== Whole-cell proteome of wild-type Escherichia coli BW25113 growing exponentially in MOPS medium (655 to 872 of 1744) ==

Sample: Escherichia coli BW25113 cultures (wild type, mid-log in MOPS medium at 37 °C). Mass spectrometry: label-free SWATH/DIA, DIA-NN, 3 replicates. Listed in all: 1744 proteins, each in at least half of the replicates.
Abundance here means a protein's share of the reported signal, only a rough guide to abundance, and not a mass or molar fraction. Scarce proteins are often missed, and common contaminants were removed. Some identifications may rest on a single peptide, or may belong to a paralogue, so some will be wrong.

  dut Deoxyuridine 5'-triphosphate nucleotidohydrolase — 0.02%
  rluB Ribosomal large subunit pseudouridine synthase B — 0.02%
  cysB HTH-type transcriptional regulator CysB — 0.02%
  dnaN Beta sliding clamp — 0.02%
  lipA Lipoyl synthase — 0.02%
  metC Cystathionine beta-lyase MetC — 0.02%
  galM Aldose 1-epimerase — 0.02%
  dppD Dipeptide transport ATP-binding protein DppD — 0.02%
  pfkB ATP-dependent 6-phosphofructokinase isozyme 2 — 0.02%
  cspA Cold shock protein CspA — 0.02%
  cpoB Cell division coordinator CpoB — 0.02%
  glgB 1,4-alpha-glucan branching enzyme GlgB — 0.02%
  ltaE Low specificity L-threonine aldolase — 0.02%
  ilvA L-threonine dehydratase biosynthetic IlvA — 0.019%
  thiM Hydroxyethylthiazole kinase — 0.019%
  fldA Flavodoxin 1 — 0.019%
  metL Bifunctional aspartokinase/homoserine dehydrogenase 2 — 0.019%
  dsbC Thiol:disulfide interchange protein DsbC — 0.019%
  gadB Glutamate decarboxylase beta — 0.019%
  chrR Quinone reductase — 0.019%
  manA Mannose-6-phosphate isomerase — 0.019%
  yedF Putative sulfur carrier protein YedF — 0.019%
  lpoA Penicillin-binding protein activator LpoA — 0.019%
  tolQ Tol-Pal system protein TolQ — 0.019%
  argA Amino-acid acetyltransferase — 0.019%
  kdgR HTH-type transcriptional regulator KdgR — 0.019%
  yedD Uncharacterized lipoprotein YedD — 0.019%
  gabT 4-aminobutyrate aminotransferase GabT — 0.018%
  thiB Thiamine-binding periplasmic protein — 0.018%
  ycfP UPF0227 protein YcfP — 0.018%
  ghrA Glyoxylate/hydroxypyruvate reductase A — 0.018%
  topA DNA topoisomerase 1 — 0.018%
  amn AMP nucleosidase — 0.018%
  btuE Thioredoxin/glutathione peroxidase BtuE — 0.018%
  ybiB Uncharacterized protein YbiB — 0.018%
  oxyR DNA-binding transcriptional dual regulator OxyR — 0.018%
  ppiA Peptidyl-prolyl cis-trans isomerase A — 0.018%
  rapA RNA polymerase-associated protein RapA — 0.018%
  mlaA Intermembrane phospholipid transport system lipoprotein MlaA — 0.018%
  hsdM Type I restriction enzyme EcoKI methylase subunit — 0.018%
  proB Glutamate 5-kinase — 0.018%
  hemX Protein HemX — 0.018%
  ribA GTP cyclohydrolase-2 — 0.018%
  hisF Imidazole glycerol phosphate synthase subunit HisF — 0.018%
  nadC Nicotinate-nucleotide pyrophosphorylase [carboxylating] — 0.018%
  nlpD Murein hydrolase activator NlpD — 0.018%
  cysA Sulfate/thiosulfate import ATP-binding protein CysA — 0.018%
  fdx 2Fe-2S ferredoxin — 0.018%
  yidC Membrane protein insertase YidC — 0.017%
  yebY Uncharacterized protein YebY — 0.017%
  yhbS Uncharacterized N-acetyltransferase YhbS — 0.017%
  tatA Sec-independent protein translocase protein TatA — 0.017%
  frsA Esterase FrsA — 0.017%
  thiI tRNA sulfurtransferase — 0.017%
  ycaC Probable hydrolase YcaC — 0.017%
  seqA Negative modulator of initiation of replication — 0.017%
  nagD Ribonucleotide monophosphatase NagD — 0.017%
  ycaO Ribosomal protein S12 methylthiotransferase accessory factor YcaO — 0.017%
  sseA 3-mercaptopyruvate sulfurtransferase — 0.017%
  kdsC 3-deoxy-D-manno-octulosonate 8-phosphate phosphatase KdsC — 0.017%
  msrA Peptide methionine sulfoxide reductase MsrA — 0.017%
  cysQ 3'(2'),5'-bisphosphate nucleotidase CysQ — 0.017%
  oppF Oligopeptide transport ATP-binding protein OppF — 0.016%
  dhaM PEP-dependent dihydroxyacetone kinase, phosphoryl donor subunit DhaM — 0.016%
  yrdA Protein YrdA — 0.016%
  cmk Cytidylate kinase — 0.016%
  folP Dihydropteroate synthase — 0.016%
  ppnP Pyrimidine/purine nucleoside phosphorylase — 0.016%
  ispG 4-hydroxy-3-methylbut-2-en-1-yl diphosphate synthase (flavodoxin) — 0.016%
  dhaK PEP-dependent dihydroxyacetone kinase, dihydroxyacetone-binding subunit DhaK — 0.016%
  gstA Glutathione S-transferase GstA — 0.016%
  pepP Xaa-Pro aminopeptidase — 0.016%
  hslV ATP-dependent protease subunit HslV — 0.016%
  era GTPase Era — 0.016%
  yjdM Protein YjdM — 0.016%
  arnC Undecaprenyl-phosphate 4-deoxy-4-formamido-L-arabinose transferase — 0.016%
  metJ Met repressor — 0.016%
  sbp Sulfate-binding protein — 0.016%
  ompX Outer membrane protein X — 0.016%
  htpX Protease HtpX — 0.016%
  pmbA Metalloprotease PmbA — 0.016%
  nupC Nucleoside permease NupC — 0.016%
  ribB 3,4-dihydroxy-2-butanone 4-phosphate synthase — 0.016%
  nuoL NADH-quinone oxidoreductase subunit L — 0.016%
  fadE Acyl-coenzyme A dehydrogenase — 0.016%
  glmU Bifunctional protein GlmU — 0.016%
  gor Glutathione reductase — 0.016%
  ldhA D-lactate dehydrogenase — 0.015%
  yejK Nucleoid-associated protein YejK — 0.015%
  nrdR Transcriptional repressor NrdR — 0.015%
  dhaL PEP-dependent dihydroxyacetone kinase, ADP-binding subunit DhaL — 0.015%
  pdxK Pyridoxine/pyridoxal/pyridoxamine kinase — 0.015%
  ytfP Gamma-glutamylcyclotransferase family protein YtfP — 0.015%
  gloC Hydroxyacylglutathione hydrolase GloC — 0.015%
  moeA Molybdopterin molybdenumtransferase — 0.015%
  ispH 4-hydroxy-3-methylbut-2-enyl diphosphate reductase — 0.015%
  roxA Ribosomal protein uL16 3-hydroxylase — 0.015%
  nrdB Ribonucleoside-diphosphate reductase 1 subunit beta — 0.015%
  cstA Peptide transporter CstA — 0.015%
  lpxA Acyl-[acyl-carrier-protein]--UDP-N-acetylglucosamine O-acyltransferase — 0.015%
  ybhC Putative acyl-CoA thioester hydrolase YbhC — 0.015%
  thiF Sulfur carrier protein ThiS adenylyltransferase — 0.015%
  ushA Protein UshA — 0.015%
  dcd dCTP deaminase — 0.015%
  speE Polyamine aminopropyltransferase — 0.015%
  pncB Nicotinate phosphoribosyltransferase — 0.015%
  murE UDP-N-acetylmuramoyl-L-alanyl-D-glutamate--2,6-diaminopimelate ligase — 0.015%
  ybaB Nucleoid-associated protein YbaB — 0.015%
  arnB UDP-4-amino-4-deoxy-L-arabinose--oxoglutarate aminotransferase — 0.015%
  nadA Quinolinate synthase — 0.015%
  yehZ Glycine betaine-binding protein YehZ — 0.015%
  yahO Uncharacterized protein YahO — 0.015%
  dnaA Chromosomal replication initiator protein DnaA — 0.015%
  yeaG Serine/threonine kinase YeaG — 0.015%
  moaC Cyclic pyranopterin monophosphate synthase — 0.015%
  manY PTS system mannose-specific EIIC component — 0.014%
  yjbR Uncharacterized protein YjbR — 0.014%
  yjeI Uncharacterized protein YjeI — 0.014%
  sthA Soluble pyridine nucleotide transhydrogenase — 0.014%
  yidA Sugar phosphatase YidA — 0.014%
  aroD 3-dehydroquinate dehydratase — 0.014%
  ispF 2-C-methyl-D-erythritol 2,4-cyclodiphosphate synthase — 0.014%
  mipA MltA-interacting protein — 0.014%
  ibpA Small heat shock protein IbpA — 0.014%
  tsaC Threonylcarbamoyl-AMP synthase — 0.014%
  creA Protein CreA — 0.014%
  lptB Lipopolysaccharide export system ATP-binding protein LptB — 0.014%
  xthA Exodeoxyribonuclease III — 0.014%
  rlmI Ribosomal RNA large subunit methyltransferase I — 0.014%
  hdeB Acid stress chaperone HdeB — 0.014%
  ydfZ Putative selenoprotein YdfZ — 0.014%
  fumC Fumarate hydratase class II — 0.014%
  ybiT Probable ATP-binding protein YbiT — 0.014%
  tehB Tellurite methyltransferase — 0.014%
  rlmE Ribosomal RNA large subunit methyltransferase E — 0.014%
  rsmH Ribosomal RNA small subunit methyltransferase H — 0.014%
  engB Probable GTP-binding protein EngB — 0.014%
  nfsA Oxygen-insensitive NADPH nitroreductase — 0.014%
  rsmC Ribosomal RNA small subunit methyltransferase C — 0.014%
  uspG Universal stress protein UP12 — 0.014%
  ftsY Signal recognition particle receptor FtsY — 0.014%
  lpxD UDP-3-O-(3-hydroxymyristoyl)glucosamine N-acyltransferase — 0.014%
  ompW Outer membrane protein W — 0.014%
  usg USG-1 protein — 0.014%
  yfcZ UPF0381 protein YfcZ — 0.014%
  mlaD Intermembrane phospholipid transport system binding protein MlaD — 0.014%
  rnc Ribonuclease 3 — 0.014%
  ddlA D-alanine--D-alanine ligase A — 0.014%
  yfcL Uncharacterized protein YfcL — 0.014%
  curA NADPH-dependent curcumin reductase — 0.014%
  yiiM Protein YiiM — 0.014%
  ghxP Guanine/hypoxanthine permease GhxP — 0.014%
  nuoJ NADH-quinone oxidoreductase subunit J — 0.014%
  ygiF Inorganic triphosphatase — 0.013%
  oppD Oligopeptide transport ATP-binding protein OppD — 0.013%
  dolP Outer membrane lipoprotein DolP — 0.013%
  deoC Deoxyribose-phosphate aldolase — 0.013%
  glk Glucokinase — 0.013%
  minC Septum site-determining protein MinC — 0.013%
  msyB Acidic protein MsyB — 0.013%
  yhiI Uncharacterized protein YhiI — 0.013%
  fmt Methionyl-tRNA formyltransferase — 0.013%
  yibL Uncharacterized protein YibL — 0.013%
  yecJ Uncharacterized protein YecJ — 0.013%
  rsuA Ribosomal small subunit pseudouridine synthase A — 0.013%
  gss Bifunctional glutathionylspermidine synthetase/amidase — 0.013%
  rapZ RNase adapter protein RapZ — 0.013%
  acuI Probable acrylyl-CoA reductase AcuI — 0.013%
  trhP tRNA hydroxylation protein P — 0.013%
  yceF 7-methyl-GTP pyrophosphatase — 0.013%
  mnmA tRNA-specific 2-thiouridylase MnmA — 0.013%
  yciO Uncharacterized protein YciO — 0.013%
  hemC Porphobilinogen deaminase — 0.013%
  thiE Thiamine-phosphate synthase — 0.013%
  iraP Anti-adapter protein IraP — 0.013%
  yccF Inner membrane protein YccF — 0.013%
  yfgM Ancillary SecYEG translocon subunit — 0.013%
  iscR HTH-type transcriptional regulator IscR — 0.013%
  metN Methionine import ATP-binding protein MetN — 0.013%
  mlaB Intermembrane phospholipid transport system binding protein MlaB — 0.013%
  mfd Transcription-repair-coupling factor — 0.013%
  yceI Protein YceI — 0.013%
  yhhX Uncharacterized oxidoreductase YhhX — 0.013%
  glnK Nitrogen regulatory protein GlnK — 0.013%
  ybjQ UPF0145 protein YbjQ — 0.013%
  trmJ tRNA (cytidine/uridine-2'-O-)-methyltransferase TrmJ — 0.013%
  potA Spermidine/putrescine import ATP-binding protein PotA — 0.013%
  epd D-erythrose-4-phosphate dehydrogenase — 0.013%
  thiD Hydroxymethylpyrimidine/phosphomethylpyrimidine kinase — 0.013%
  mltA Membrane-bound lytic murein transglycosylase A — 0.013%
  ydcL Uncharacterized lipoprotein YdcL — 0.012%
  dtd/tdcB D-aminoacyl-tRNA deacylase — 0.012%
  ybfF Esterase YbfF — 0.012%
  metI D-methionine transport system permease protein MetI — 0.012%
  uspE Universal stress protein E — 0.012%
  ygiM Uncharacterized protein YgiM — 0.012%
  tsaB tRNA threonylcarbamoyladenosine biosynthesis protein TsaB — 0.012%
  cueO Multicopper oxidase CueO — 0.012%
  malM Maltose operon periplasmic protein — 0.012%
  cysM Cysteine synthase B — 0.012%
  ygiB UPF0441 protein YgiB — 0.012%
  dcuA C4-dicarboxylate transporter DcuA — 0.012%
  tgt Queuine tRNA-ribosyltransferase — 0.012%
  glcB Malate synthase G — 0.012%
  atpB ATP synthase subunit a — 0.012%
  speG Spermidine N(1)-acetyltransferase — 0.012%
  cmoA Carboxy-S-adenosyl-L-methionine synthase — 0.012%
  yajO 1-deoxyxylulose-5-phosphate synthase YajO — 0.012%
  cydC Glutathione/L-cysteine transport system ATP-binding/permease protein CydC — 0.012%
  tsaD tRNA N6-adenosine threonylcarbamoyltransferase — 0.012%
  yeeN Probable transcriptional regulatory protein YeeN — 0.012%
  kdsD Arabinose 5-phosphate isomerase KdsD — 0.012%
  ybeL Uncharacterized protein YbeL — 0.012%
  ybhL Inner membrane protein YbhL — 0.012%
  nuoN NADH-quinone oxidoreductase subunit N — 0.012%
  nhaB Na(+)/H(+) antiporter NhaB — 0.011%
  rluD Ribosomal large subunit pseudouridine synthase D — 0.011%
  lolA Outer-membrane lipoprotein carrier protein — 0.011%